Proteins co-purifying with FLAG-KRAS G12D from human Caco-2 colorectal cancer cells compared with a beads-only control

Caco-2 colorectal adenocarcinoma cells were transiently transfected with FLAG-tagged KRAS carrying the oncogenic G12D mutation and kept for about a day in minimal medium (DMEM with glutamine, no added stimulus). KRAS and its bound partners were then captured on anti-FLAG magnetic beads, and the captured proteins were compared with those retained by beads alone. G12D impairs GTP hydrolysis, so the mutant stays mostly in the active, GTP-bound state that binds effector proteins.

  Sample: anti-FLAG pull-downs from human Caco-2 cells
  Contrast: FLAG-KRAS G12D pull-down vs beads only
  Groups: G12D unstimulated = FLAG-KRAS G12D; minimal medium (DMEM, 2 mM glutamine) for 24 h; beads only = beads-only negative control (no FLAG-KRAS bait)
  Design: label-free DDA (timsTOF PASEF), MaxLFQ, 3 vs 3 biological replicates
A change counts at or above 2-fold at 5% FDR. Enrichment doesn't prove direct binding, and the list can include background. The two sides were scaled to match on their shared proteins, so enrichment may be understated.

Of 777 proteins compared, 3 were enriched.

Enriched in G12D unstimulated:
  KRAS  65×, 3/3 agree, q=0.03

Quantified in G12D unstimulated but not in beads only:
  RAF1  3/3 replicates
  SMU1  3/3 replicates

RAF1 (c-Raf) is a classic Ras effector that binds active KRAS through its Ras-binding domain and starts the MAPK cascade. It was detected only in the KRAS pull-downs. SMU1 is a spliceosome-associated protein with no established link to Ras, so its enrichment may reflect background binding.